Bos taurus SLC25A46 (Solute carrier family 25 member 46)

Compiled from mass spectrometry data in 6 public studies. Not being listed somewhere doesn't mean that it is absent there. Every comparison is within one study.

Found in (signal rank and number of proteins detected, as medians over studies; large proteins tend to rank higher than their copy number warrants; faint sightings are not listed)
• arcuate nucleus [rank 1400 of 4300 (1 study)]
• sperm [rank 1300 of 2500 (1 study)]
• kidney [rank 2600 of 5200 (1 study)]
• MDBK cells (Bos taurus with Caprine alphaherpesvirus 1) [rank 2100 of 3100 (1 study)]
• MDBK cells [rank 2200 of 3100 (1 study)]

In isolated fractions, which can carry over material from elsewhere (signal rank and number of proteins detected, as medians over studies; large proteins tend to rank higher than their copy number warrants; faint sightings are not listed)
• heart, mitochondria [rank 990 of 3500 (1 study)]

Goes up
• primary bovine myoblast lines derived from skeletal muscle and expanded in culture; conventional differentiation medium vs undifferentiated myoblasts in myoblast medium: 1.5× (n=2)